LOC100305447 Disease resistance protein/LRR protein-related protein in Glycine max

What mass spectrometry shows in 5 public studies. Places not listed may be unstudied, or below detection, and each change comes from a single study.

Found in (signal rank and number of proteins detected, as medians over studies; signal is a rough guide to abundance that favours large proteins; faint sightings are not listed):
  tofu	#260 of 1300 (1 study)
  seed	#500 of 3500 (1 study)
  alternative protein food	#720 of 4300 (1 study)
  root	#2100 of 5500 (1 study)
  radicle	#1700 of 3100 (1 study)

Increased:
  radicles of germinating soybean seeds | 50 mM CaCl2 vs water | 2.4-fold (n=3)